## Sus scrofa NP_001231672.1 (NADH dehydrogenase)

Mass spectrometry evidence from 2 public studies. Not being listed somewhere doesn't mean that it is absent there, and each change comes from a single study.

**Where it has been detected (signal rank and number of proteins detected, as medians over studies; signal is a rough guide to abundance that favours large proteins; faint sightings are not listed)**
- heart  no. 300 of 1300 (2 studies, 290 to 320)
- skeletal muscle (thigh)  no. 580 of 1700 (1 study)
- skeletal muscle  no. 690 of 1800 (2 studies, 540 to 850)
- triceps brachii muscle  no. 540 of 950 (1 study)
- skeletal muscle (upper arm)  no. 920 of 1600 (1 study)

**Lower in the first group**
- DMD exon 52 deletion vs wild type, younger than 1 week, in skeletal muscle of domestic pigs: 2.3-fold (n=4)